## bplA Probable oxidoreductase, Bordetella pertussis

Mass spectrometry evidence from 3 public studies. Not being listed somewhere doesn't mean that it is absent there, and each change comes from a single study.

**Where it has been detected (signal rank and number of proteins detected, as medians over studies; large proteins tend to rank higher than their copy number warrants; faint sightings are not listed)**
cultured cells — #1100 of 1900 (2 studies, 780 to 1400)

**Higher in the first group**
hfq deletion vs wild type, both in iron-depleted medium — Bordetella pertussis Tohama I cultured in Steiner-Scholte medium — 2× (n=4)
50 mM MgSO4 modulating conditions vs non-modulating conditions, in wild type — Bordetella pertussis Tohama I cells grown in Stainer-Scholte medium — 2× (n=5)